**Protein-S-isoprenylcysteine O-methyltransferase (ICMT), Homo sapiens [O60725]**

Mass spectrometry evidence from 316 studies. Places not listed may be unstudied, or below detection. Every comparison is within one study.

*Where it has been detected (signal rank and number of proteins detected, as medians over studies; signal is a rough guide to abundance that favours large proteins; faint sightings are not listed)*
• KURAMOCHI cells	no. 1500 of 5100 (1 study)
• NIH:OVCAR-3 cells	no. 1400 of 4900 (1 study)
• LNCaP AI cells	no. 1700 of 6700 (1 study)
• brain endothelial cells	no. 2000 of 8500 (1 study)
• CuFi-5 cells	no. 1400 of 3700 (1 study)
• liver endothelial cells	no. 2100 of 8400 (1 study)
• aortic endothelial cells	no. 2200 of 8600 (1 study)
• kidney endothelial cells	no. 2200 of 8500 (1 study)
• NCI-H660 cells	no. 2400 of 9500 (1 study)
• lung endothelial cells	no. 2200 of 8500 (1 study)
• blood outgrowth endothelial cells	no. 2200 of 8300 (1 study)
• jejunal enterocytes	no. 2000 of 6200 (1 study)
• SK-OV-3 cells	no. 1800 of 4900 (1 study)
• CaOV3 cells	no. 1900 of 5000 (1 study)
• PC-3 and PC-3M cells	no. 1400 of 2600 (1 study)
• cardiac endothelial cells	no. 2400 of 8400 (1 study)
• hepatic stellate cells	no. 2200 of 6400 (1 study)
• skin fibroblasts	no. 1900 of 5000 (2 studies, 1800 to 2100)
• glioma stem cells	no. 2300 of 7000 (3 studies, 2200 to 3400)
• valve interstitial cells	no. 2400 of 7600 (1 study)
• DU145 cells	no. 2200 of 6200 (2 studies, 1900 to 2500)
• T-REx-293 cells	no. 2700 of 8900 (1 study)
• LGG275 astrocytoma cells	no. 2100 of 5300 (1 study)
• jejunal enteroids	no. 2400 of 6700 (1 study)
• BT-549 cells	no. 2400 of 7000 (1 study)
• glioblastoma stem cells	no. 1600 of 2900 (2 studies)
• H441 cells	no. 2600 of 7600 (3 studies, 1100 to 2800)
• A2780 cells	no. 2400 of 6300 (2 studies, 1700 to 3100)
• SaOS-2 cells	no. 2200 of 5400 (2 studies, 1600 to 2800)
• IGROV1 cells	no. 2200 of 5200 (1 study)
• KM12 cells	no. 2500 of 6700 (1 study)
• keratinocytes	no. 2100 of 4600 (2 studies)
• induced hepatocytes	no. 2400 of 5900 (1 study)
• iPSC-derived cardiomyocytes	no. 3000 of 8800 (2 studies, 2500 to 3400)
• myotubes	no. 2200 of 4800 (1 study)
• SK-MEL-28 cells	no. 2700 of 7000 (2 studies, 1900 to 3500)
• U2OS cells	no. 2700 of 6800 (4 studies, 2400 to 4800)
• PC-3 cells	no. 2700 of 6600 (8 studies, middle half 2100 to 3000)
• HCT-15 cells	no. 2400 of 5400 (1 study)
• tumor pericytes	no. 2500 of 5600 (1 study)
• neural progenitor cells	no. 2900 of 7500 (2 studies, 2800 to 3000)
• endothelial colony forming cells	no. 3100 of 8300 (1 study)
• monocyte-derived macrophages	no. 2500 of 5500 (2 studies, 1300 to 3800)
• RH36 cells	no. 2200 of 4300 (1 study)
• LX-2 cells	no. 2900 of 7300 (2 studies, 2400 to 3500)
• N/TERT-1 keratinocytes	no. 2800 of 6900 (1 study)
• MIA PaCa-2 cells	no. 3200 of 8600 (1 study)
• DLD-1 cells	no. 3300 of 9300 (2 studies, 3000 to 3700)
• prostate cancer cells	no. 3400 of 9600 (1 study)
• mesenchymal stem cells	no. 1800 of 2700 (1 study)
• OMM2.3 cells	no. 2000 of 3300 (1 study)
• HFF-1 cells (Homo sapiens with Human betaherpesvirus 5)	no. 2500 of 5100 (1 study)
• QBI-293 cells	no. 3000 of 7000 (1 study)
• heart	no. 2300 of 4200 (1 study)
• HEK293 Flp-In cells	no. 3300 of 8400 (1 study)
• LS174T cells	no. 2800 of 6000 (1 study)
• SKOV3-IP1 cells	no. 2900 of 6300 (1 study)
• HFF cells infected with parasites (Toxoplasma gondii with Homo sapiens)	no. 2300 of 4000 (1 study)
• Huh7 cells	no. 3200 of 7900 (6 studies, 3000 to 5300)
• liver sinusoidal endothelial cells	no. 3000 of 6800 (1 study)
• interventricular septum	no. 2700 of 5400 (1 study)
• HAP1 cells	no. 3100 of 7100 (7 studies, 1900 to 4900)
• glioblastoma primary cells	no. 2100 of 3200 (1 study)
• 293T cells	no. 3200 of 7600 (1 study)
• Huh7 cells (Homo sapiens with Severe acute respiratory syndrome coronavirus 2)	no. 3200 of 7600 (1 study)
• jejunal mucosa	no. 3000 of 6400 (1 study)
• LNCaP cells	no. 2900 of 6300 (4 studies, 2100 to 4300)
• HT-29 cells	no. 3400 of 8300 (4 studies, 1400 to 4200)
• dermal fibroblasts	no. 2900 of 6100 (4 studies, 1100 to 3400)
• 293T cells (Homo sapiens with Severe acute respiratory syndrome coronavirus 2)	no. 3300 of 7600 (1 study)
• MDA-MB-231 cells	no. 3000 of 6100 (6 studies, 2500 to 3700)
• LM3 cells	no. 2800 of 5300 (1 study)
• SH-SY5Y cells	no. 3600 of 8700 (5 studies, 2600 to 5200)
• OV231 cells	no. 3300 of 7200 (1 study)
• RD cells	no. 3500 of 7700 (2 studies, 3000 to 4000)
• HEK293 cells	no. 3400 of 7100 (22 studies, middle half 2500 to 4500)
• HFF-1 cells	no. 3400 of 7200 (2 studies, 2900 to 4000)
• embryonic stem cells	no. 3700 of 8100 (4 studies, 2100 to 6000)
• adrenal gland	no. 3200 of 6300 (1 study)
• bone marrow mesenchymal stem cells	no. 2600 of 4000 (1 study)
• OVSAHO cells	no. 2900 of 5000 (1 study)
• HEK293T cells	no. 3300 of 6300 (14 studies, middle half 2900 to 3500)
• fibroblasts	no. 2800 of 4700 (5 studies, 1700 to 5300)
• ES-2 cells	no. 2900 of 4800 (1 study)
• Calu-3 cells (Homo sapiens with Severe acute respiratory syndrome coronavirus 2)	no. 3600 of 7400 (3 studies, 2600 to 4200)
• T47D cells	no. 3500 of 6900 (1 study)
• D283 Med cells	no. 4200 of 9600 (1 study)
• SW480 cells	no. 3900 of 8500 (3 studies, 3300 to 5600)
• CD4+ T cells	no. 3700 of 7700 (1 study)
• pluripotent stem cells	no. 3200 of 5600 (1 study)
• bile duct	no. 2900 of 4600 (1 study)
• Calu-3 cells	no. 3700 of 7400 (2 studies, 3600 to 3800)
• HUVEC	no. 4100 of 8900 (2 studies, 2600 to 5500)
• pericytes	no. 3500 of 6500 (1 study)
• HEK293A cells	no. 2900 of 4400 (1 study)
• OVCAR-3 cells	no. 4100 of 8700 (2 studies, 3900 to 4300)
• intestinal organoid monolayers (Homo sapiens with microbial community)	no. 3500 of 6300 (1 study)
• AC16 cells	no. 3600 of 6500 (2 studies, 3400 to 3700)
• THP-1 cells	no. 3200 of 5100 (1 study)
• 1321N1 cells	no. 4600 of 11000 (1 study)
• CD8+ CAR-T cells	no. 3600 of 6400 (1 study)
• bladder cancer cell lines	no. 3100 of 4900 (1 study)
• kidney organoids	no. 2900 of 4200 (1 study)
• pancreatic cancer cells	no. 3200 of 5100 (2 studies, 2700 to 3800)
• MDA-MB-468 cells	no. 4700 of 11000 (1 study)
• skin tumor	no. 3700 of 6500 (1 study)
• induced pluripotent stem cells	no. 4000 of 7900 (8 studies, middle half 3100 to 4600)
• LS180 cells	no. 4800 of 11000 (1 study)
• Ishikawa cells	no. 3400 of 5400 (2 studies, 2500 to 4200)
• JHOC-5 cells	no. 3800 of 6900 (2 studies, 2900 to 4700)
• iPSC-derived neurons	no. 4000 of 7600 (2 studies, 3800 to 4200)
• prostate cancer organoids	no. 3900 of 7100 (1 study)
• iPSC-derived midbrain progenitor cells	no. 3800 of 6700 (1 study)
• Panc-1 cells	no. 4300 of 8400 (3 studies, 3500 to 4500)
• MRC-5 cells	no. 3600 of 5900 (1 study)
• HepG2 cells	no. 4000 of 7400 (12 studies, middle half 3500 to 4600)
• skeletal muscle	no. 3200 of 4700 (3 studies, 1800 to 3400)
• U251 cells	no. 3500 of 5400 (1 study)
• trophectoderm-like cells	no. 4400 of 8600 (1 study)
• Hs 578T cells	no. 3600 of 5800 (1 study)
• cultured cancer cells	no. 4300 of 8300 (1 study)
• HMC3 cells	no. 4300 of 8100 (2 studies, 4000 to 4500)
• HMy2.C1R cells	no. 4200 of 7700 (1 study)
• proximal tubular epithelial cells	no. 3800 of 6400 (1 study)
• THP-1 macrophages	no. 3500 of 5500 (2 studies, 3500 to 3600)
• MRC-5 cells (Homo sapiens with Simian adenovirus Y25 with Severe acute respiratory syndrome coronavirus 2)	no. 3700 of 5900 (1 study)
• 22Rv1 cells	no. 3900 of 6700 (3 studies, 2300 to 4200)
• EBC-1 cells	no. 4100 of 7100 (1 study)
• MCF10A cells	no. 4400 of 8400 (2 studies, 4300 to 4600)
• hepatocytes	no. 3500 of 5100 (1 study)
• LPS141 cells	no. 4000 of 6600 (1 study)
• SW620 cells	no. 4100 of 7200 (1 study)
• organotypic epidermis	no. 4000 of 6700 (1 study)
• liver	no. 3900 of 6300 (2 studies, 3100 to 4700)
• iPSC-derived cardiac cells	no. 4100 of 6800 (1 study)
• TIG-3 cells	no. 4000 of 6700 (1 study)
• astrocytes	no. 3700 of 5600 (1 study)
• Jurkat cells	no. 4000 of 6500 (3 studies, 2800 to 4200)
• SW1463 cells	no. 4600 of 8600 (1 study)
• anterior lens capsule	no. 3700 of 5500 (1 study)
• melanoma cells	no. 4300 of 7400 (1 study)
• HUVEC-CS cells	no. 3900 of 5900 (1 study)
• GP2d cells	no. 4000 of 6200 (1 study)
• enteroids	no. 4000 of 6300 (1 study)
• mesangial cells	no. 4200 of 6800 (1 study)
• iPSC-derived astrocytes (Homo sapiens with JC polyomavirus)	no. 4400 of 7600 (1 study)
• MEG-01 cells	no. 4400 of 7300 (2 studies, 4200 to 4500)
• HT-1080 cells	no. 4700 of 8500 (2 studies, 4600 to 4800)
• pericytes (Homo sapiens with Human immunodeficiency virus 1 with Severe acute respiratory syndrome coronavirus 2)	no. 4100 of 6500 (1 study)
• SU.86.86 cells	no. 4500 of 7900 (1 study)
• K562 cells	no. 4500 of 7700 (5 studies, 1700 to 5100)
• patient-derived tumoroids	no. 4200 of 6600 (1 study)
• VCaP cells	no. 4100 of 6300 (2 studies, 3500 to 4600)
• microglia	no. 4400 of 7200 (1 study)
• pericytes (Homo sapiens with Severe acute respiratory syndrome coronavirus 2)	no. 4100 of 6500 (1 study)
• SUM159PT cells	no. 4400 of 7200 (1 study)
• esophagus	no. 4000 of 6000 (1 study)
• PEO1 cells	no. 4100 of 6300 (1 study)
• A673 cells	no. 4100 of 6300 (1 study)
• iPSC-derived macrophages	no. 4900 of 9100 (1 study)
• GAMG cells	no. 4200 of 6600 (1 study)
• brain microvascular endothelial cells	no. 4200 of 6500 (2 studies, 3700 to 4700)
• cancer-associated fibroblasts	no. 4300 of 6700 (2 studies, 4200 to 4300)
• ovarian tumor	no. 5000 of 8900 (1 study)
• umbilical vein endothelial cells	no. 4100 of 6200 (2 studies, 3900 to 4400)
• HCT116 cells	no. 4700 of 7900 (8 studies, middle half 4300 to 5300)
• EGI-1 cells	no. 4000 of 5800 (1 study)
• embryoid bodies	no. 5200 of 9500 (1 study)
• thoracic aorta	no. 4400 of 6800 (1 study)
• lymphoma cell lines	no. 5100 of 9100 (1 study)
• A549 cells	no. 4700 of 7700 (8 studies, middle half 4200 to 4800)
• fibroblasts (Homo sapiens with Human betaherpesvirus 5)	no. 4400 of 6900 (1 study)
• A549 cells (Homo sapiens with Influenza A virus)	no. 5000 of 8800 (2 studies, 4700 to 5300)
• HaCaT cells	no. 5100 of 9000 (2 studies, 4500 to 5700)
• IMR-90 cells	no. 4600 of 7500 (1 study)
• BE(2)-C cells	no. 4700 of 7400 (1 study)
• OVCAR-8 cells	no. 4500 of 6600 (1 study)
• iPSC-derived endothelial cells	no. 4600 of 6700 (1 study)
• leukemic stem/progenitor cells	no. 5000 of 7800 (1 study)
• PSN1 cells	no. 5300 of 8900 (1 study)
• gastric cancer cell lines	no. 4900 of 7500 (1 study)
• glioblastoma cells	no. 4800 of 7200 (3 studies, 4300 to 5000)
• LM2 cells	no. 4800 of 7100 (1 study)
• mobilized peripheral blood CD34+ cells	no. 5200 of 8300 (1 study)
• Caco-2 cells (Homo sapiens with Severe acute respiratory syndrome coronavirus 2)	no. 5000 of 7400 (1 study)
• lentoid bodies	no. 5500 of 8700 (1 study)
• iPSC-derived dopaminergic neurons	no. 5600 of 8800 (1 study)
• Caco-2 cells	no. 5100 of 7400 (1 study)
• KCNR cells	no. 5600 of 8700 (1 study)
• KYSE-270 cells	no. 5600 of 8300 (1 study)
• Mast97 cells	no. 5800 of 8700 (1 study)
• medulloblastoma	no. 5600 of 8200 (1 study)
• medulloblastoma tumor	no. 5600 of 8300 (1 study)
• MAST109 cells	no. 5900 of 8700 (1 study)
• SNU-C5 cells (Homo sapiens with Escherichia coli)	no. 6200 of 9100 (1 study)
• colorectal tumor	no. 6600 of 10000 (1 study)
• Merkel cell carcinoma xenograft tumor (Homo sapiens with Mus musculus)	no. 6800 of 11000 (1 study)
• head and neck squamous cell carcinoma tumor	no. 6400 of 9200 (1 study)

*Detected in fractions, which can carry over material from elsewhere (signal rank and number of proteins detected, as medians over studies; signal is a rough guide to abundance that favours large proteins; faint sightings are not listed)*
• Kelly cells, plasma membrane	no. 280 of 3400 (1 study)
• HEK293T cells, REEP5-positive ER membrane vesicles	no. 390 of 3700 (1 study)
• HEK293 cells, polysome fractions 9-10	no. 570 of 2900 (1 study)
• lung adenocarcinoma cell lines, membranes	no. 660 of 2200 (1 study)
• NGP cells, plasma membrane	no. 1100 of 5500 (1 study)
• NBL-S cells, plasma membrane	no. 1200 of 4800 (1 study)
• SH-SY5Y cells, plasma membrane	no. 1300 of 4600 (1 study)
• glioblastoma cells, mitochondria-associated membranes	no. 2100 of 7500 (1 study)

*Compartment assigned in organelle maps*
• endoplasmic reticulum	Flp-In 293 cells, U2OS cells, iNeurons, A549 cells

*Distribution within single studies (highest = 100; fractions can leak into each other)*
• thyroid cancer cells 100, prostate cancer cell lines 84, bone cancer cell lines 83, central nervous system cancer cell lines 80, down to autonomic ganglia cancer cell lines 33
• HCC70 cells 100, HCC1187 cells 76, BT-549 cells 76, SK-BR-3 cells 73, down to HCC1569 cells 39
• hepatic stellate cells 100, liver sinusoidal endothelial cells 51, hepatocytes 20, Kupffer cells 11
• PNT2 cells membranes 100, SK-BR-3 cells membranes 67, Caco-2 cells membranes 28
• SNU-387 cells 100, HLE cells 83, HLF cells 82, HuH-6 cells 80, down to HuH-1 cells 24
• SNU-387 cells 100, HLE cells 84, HLF cells 83, Huh-6 cells 80, down to HuH-1 cells 24
• GIN28 cells 100, astrocytes 71, GIN31 cells 65, GIN8 cells 42
• KURAMOCHI cells 100, NIH:OVCAR-3 cells 98, A2780 cells 79, CaOV3 cells 76, down to JHOC-5 cells 35
• MOLM-16 cells 100, K562 cells 77, NOMO-1 cells 44
• fractions of HEK293T cells: REEP5-positive ER membrane vesicles 100, microsomes 10, whole 4

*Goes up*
• PR8 wild-type influenza A virus infection vs mock, in human A549 cells: 1.6× (n=6)
• PR8 virus with NS1 F103/M106 infection vs mock, in human A549 cells: 1.8× (n=6)
• adrenocortical tumour vs normal adrenal tissue, in adrenal gland tissue from children: 1.8× (n=32)
• adipogenic differentiation (14 days) vs undifferentiated, in human bone marrow-derived mesenchymal stromal cells expanded in culture: 2.3× (n=5)
• SARS-CoV-2 infection vs mock, both vehicle-treated, in primary normal human bronchial epithelial cells (NHBE) grown in culture: 1.7× (n=6)
• Torin plus ATR inhibitor vs Torin alone, in cultured human cells (FamC set): 1.4× (n=4)
• hypoxia (1% O2, 1 week) vs normoxia (21% O2), in human HEK293 wild-type cells: 1.8× (n=3)
• day 4 of differentiation vs day 0 iPSCs, in human Ff-I01 iPSCs differentiated into hepatocyte-like cells in 2D culture: 1.8× (n=2)
• day 7 of differentiation vs day 0 iPSCs, in human Ff-I01 iPSCs differentiated into hepatocyte-like cells in 2D culture: 1.9× (n=3)
• day 9 of differentiation vs day 0 iPSCs, in human Ff-I01 iPSCs differentiated into hepatocyte-like cells in 2D culture: 1.5× (n=3)
• long-term estrogen-deprived (LTED) cells in their own estrogen-free medium vs parental cells in normal medium, in human MCF7 breast cancer cells: 1.8× (n=3)
• long-term estrogen deprivation vs parental regular medium, in human MCF7 breast cancer cells: 3.3× (n=3)
• palbociclib (7 days) vs DMSO, in serum-containing medium, in human MDA-MB-231 breast cancer cells: 1.3× (n=2)
• IGF1 supplementation vs none, day 10 of differentiation, in primary human myotubes differentiated in culture from skeletal muscle myoblasts in serum-free medium: 1.6× (n=4)
• JWJ-01-306 (5 days) vs DMSO, in human pancreatic ductal adenocarcinoma cells: 1.5× (n=3)
• sotorasib plus JWJ-01-306 vs sotorasib alone (5 days), in human pancreatic ductal adenocarcinoma cells: 1.5× (n=3)
• 500 nM brequinar (7 days) vs DMSO, in human PaTu-8902 pancreatic cancer cells: 1.4× (n=3)
• 5 uM brequinar (24 h) vs DMSO, in human PaTu-8988T pancreatic cancer cells: 1.4× (n=3)
• PC3 prostate cancer cells vs benign RWPE-1 cells, both in MEM, in human PC3 prostate cancer cells vs human RWPE-1 benign prostate epithelial cells: 4× (n=3)
• compound T (48 h) vs DMSO, in human PC3 cells: 1.5× (n=3)
• palbociclib alone (enlarged) vs palbociclib plus Torin1 for 6 days, in human RPE1 cells arrested in G1 with palbociclib: 1.3× (n=3)
• retinoic acid in 10% FBS for 6 days vs undifferentiated, in human SH-SY5Y neuroblastoma cells: 3.8× (n=3)
• retinoic acid in 3% FBS for 6 days vs undifferentiated, in human SH-SY5Y neuroblastoma cells: 3.3× (n=3)
• DON vs untreated, in human U937 promonocytic cells: 1.5× (n=3)
• DON plus prostratin vs untreated, in human U937 promonocytic cells: 1.5× (n=3)

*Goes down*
• SARS-CoV-2 infection vs mock, in primary human brain astrocytes cultured from healthy cortical tissue: 1.3× (n=3)
• HIV-1 and SARS-CoV-2 co-infection vs mock, in primary human brain astrocytes cultured from healthy cortical tissue: 1.5× (n=3)
• 20 µM E2 vs untreated, in human BT474 breast cancer cells: 1.9× (n=4)
• day 43 vs day 0 of differentiation, in human cerebral organoids derived from stem cells: 1.7× (n=4)
• day 70 vs day 0 of differentiation, in human cerebral organoids derived from stem cells: 1.6× (n=4)
• doxycycline-induced EWSR1-ERG knockdown vs untreated, in human EW-3 Ewing sarcoma cells with doxycycline-inducible EWSR1-ERG shRNA: 1.7× (n=3)
• gefitinib-resistant HCC827/GR vs parental HCC827, in human HCC827 lung adenocarcinoma cells: 1.8× (n=3)
• venetoclax-azacitidine resistant subline vs parental, in human HL-60 acute myeloid leukemia cells: 1.6× (n=4)
• 25 µM mitragynine (24 h) vs DMSO vehicle, in human HT-29 colorectal adenocarcinoma cells: 2× (n=5)
• induced hepatocytes vs iPSCs, both control, in induced hepatocytes differentiated from human iPSCs in culture vs human induced pluripotent stem cells: 1.9× (n=5)
• Ngn2-induced neurons (18 days) vs hiPSCs, in human hiPSC-derived Ngn2-induced neurons vs human hiPSCs: 3.2× (n=2)
• day 7 of neuronal induction vs undifferentiated iPSCs, in human iPSC-derived cells carrying doxycycline-inducible NGN2, cultured feeder-free: 1.6× (n=3)
• iPSC-derived endothelial cells (day 21) vs undifferentiated iPSCs, in human iPSC-derived endothelial cells vs human induced pluripotent stem cells: 2.2× (n=3)
• apical-out suspension culture vs Matrigel culture, both in differentiation medium for 6 days, in human jejunal enteroids derived from adult stem cells: 1.9× (n=4)
• 10 nM R1881 vs ethanol vehicle, in human LNCaP cells grown in charcoal-stripped serum medium: 1.7× (n=3)
• doxycycline-induced EWSR1-FLI1 knockdown vs untreated, in human MHH-ES-1 Ewing sarcoma cells with doxycycline-inducible EWSR1-FLI1 shRNA: 1.8× (n=3)
• day 10 vs day 1 of differentiation, without IGF1, in primary human myotubes differentiated in culture from skeletal muscle myoblasts in serum-free medium: 1.6× (n=4)
• 500 nM decitabine vs untreated, in human SKOV3-IP1 ovarian cancer cells: 2.5× (n=3)
• SW620 vs SW480 cells, in human SW620 colorectal adenocarcinoma cells vs human SW480 colorectal adenocarcinoma cells: 1.3× (n=3)
• Semliki Forest virus infection vs mock, in human THP-1 cells: 3.7× (n=4)

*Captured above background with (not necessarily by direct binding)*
• FLAG-RSK3 pull-down vs empty FLAG vector pull-down, in anti-FLAG pull-downs from human 293GP cells: quantified only in FLAG-RSK3 (n=3)
• HA-SARS-CoV-2 NSP6 pull-down vs control pull-down, in anti-HA pull-downs from human A549 cells expressing HA-tagged viral proteins: 6.1× (n=4)
• RP11-433J24.5 microprotein pull-down vs FLAG control, in anti-FLAG pull-downs from human cells expressing FLAG-tagged constructs: quantified only in RP11-433J24.5 bait (n=3)
• TXNDC15-GFP pull-down vs control IP, in GFP pull-downs from human cultured epithelial cells: 4.3× (n=2)
• HSP27 immunoprecipitation vs beads-only control, in anti-HSP27 immunoprecipitations from human DU145 prostate cancer cells: quantified only in HSP27 IP (n=3)
• x-alk-IAA probe with UV vs DMSO vehicle, in neutravidin pull-downs of clicked probe-labeled proteins from human epithelial cancer cells: quantified only in x-alk-IAA UV (n=4)
• x-alk-IAA probe with UV vs without UV, in neutravidin pull-downs of clicked probe-labeled proteins from human epithelial cancer cells: quantified only in x-alk-IAA UV (n=4)
• RPAP3 BioID vs EGFP BioID, with FBS, in streptavidin pull-downs of BioID-labelled proteins from human Flp-In T-REx 293 cells: quantified only in RPAP3 FBS (n=3)
• UXT BioID vs EGFP BioID, with FBS, in streptavidin pull-downs of BioID-labelled proteins from human Flp-In T-REx 293 cells: quantified only in UXT FBS (n=3)
• wild-type envelope pull-down vs control pull-down, in anti-FLAG pull-downs from human HaCaT keratinocytes expressing FLAG-tagged dengue virus envelope protein: 6.9× (n=3)
• E273T envelope pull-down vs control pull-down, in anti-FLAG pull-downs from human HaCaT keratinocytes expressing FLAG-tagged dengue virus envelope protein: 10× (n=3)
• wild-type GCase pull-down vs empty vector control, in anti-FLAG pull-downs from human Flp-In T-REx HEK293 cells inducibly expressing V5-FLAG-tagged GCase or empty vector: quantified only in WT GCase (n=2)
• E326K GCase pull-down vs empty vector control, in anti-FLAG pull-downs from human Flp-In T-REx HEK293 cells inducibly expressing V5-FLAG-tagged GCase or empty vector: quantified only in E326K GCase (n=2)
• L444P GCase pull-down vs empty vector control, in anti-FLAG pull-downs from human Flp-In T-REx HEK293 cells inducibly expressing V5-FLAG-tagged GCase or empty vector: quantified only in L444P GCase (n=2)
• SLC6A8 wild-type pull-down vs GFP alone, in Strep-Tactin pull-downs from human HEK293 Jump-In cells expressing Strep-HA tagged bait: 18× (n=2)
• ARL6IP1-FAM134B heterodimer (V1-ARL6IP1/V2-FAM134B) pull-down vs Venus control, in GFP-Trap pull-downs from human HEK293T cells transiently expressing split-Venus constructs: 2.2× (n=3)
• FAM134B BiCAP pull-down vs control vector pull-down, in anti-GFP BiCAP pull-downs from human HEK293T cells co-expressing V1 and V2 constructs: 5.5× (n=3)
• FAM134B BiCAP pull-down vs control vector pull-down, both with Torin 1, in anti-GFP BiCAP pull-downs from human HEK293T cells co-expressing V1 and V2 constructs: 7.6× (n=3)
• EMC1-myc (Bpa variants) pull-down vs empty vector control, in anti-myc pull-downs from human HEK293T cells: 2.7× (n=4)
• ER-tag anti-HA IP vs control-tag IP, in human HEK293T cells expressing EMC3-mScarlet epitope-tag constructs: quantified only in ER IP (n=3)
• wild-type envelope pull-down vs control pull-down, in anti-FLAG pull-downs from human Huh7 cells expressing FLAG-tagged dengue virus envelope protein: 13× (n=3)
• E273T envelope pull-down vs control pull-down, in anti-FLAG pull-downs from human Huh7 cells expressing FLAG-tagged dengue virus envelope protein: 10× (n=3)
• HA-FLAG-CCNF pull-down vs HA-FLAG-TBC1D7 pull-down, in anti-HA pull-downs from human SH-SY5Y cells stably expressing HA-FLAG-tagged proteins: quantified only in CCNF bait (n=3)
• OB-b3 probe (1 µM) vs null probe (20 µM), in biotin-azide Neutravidin pull-downs of photo-crosslinked probe-labelled proteins from human SJSA-1 cells: quantified only in OB-b3 probe (n=4)
• OP-1 probe (10 µM) vs null probe (20 µM), in biotin-azide Neutravidin pull-downs of photo-crosslinked probe-labelled proteins from human SJSA-1 cells: quantified only in OP-1 probe (n=4)
• PP-2 probe (5 µM) vs null probe (20 µM), in biotin-azide Neutravidin pull-downs of photo-crosslinked probe-labelled proteins from human SJSA-1 cells: quantified only in PP-2 probe (n=4)
• OB-b3 probe vs parent compound OB-b alone, in streptavidin-type (NeutrAvidin) enrichment of probe-labelled proteins from human SJSA-1 cells: quantified only in probe (n=4)
• probe PP-2 vs parent compound without probe, in biotin-neutravidin enrichments of photo-crosslinked, clicked proteins from human SJSA-1 osteosarcoma cells: quantified only in probe (n=4)

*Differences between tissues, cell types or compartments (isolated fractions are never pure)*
• microsomes vs cell lysate, in human HEK293T cells expressing cleavable epitope-tagged REEP5: 2.5× higher (n=3)
• hepatic stellate cells vs hepatocytes, in Homo sapiens: 4.7× higher (n=3)
• HLE cells vs PH5CH hepatocytes, in Homo sapiens: 2.1× higher (n=3)
• HUVECs vs iPSCs, in Homo sapiens: 2.8× lower (n=3)
• KURAMOCHI vs OVSAHO cells, in Homo sapiens: 2.7× higher (n=6)
• CD44-negative GLAST-negative oligodendrocyte-like cells vs CD44-positive GLAST-positive astrocyte-like cells, in sorted cells of the IDH1-mutant astrocytoma-derived line LGG275 after growth factor withdrawal: 2.8× lower (n=3)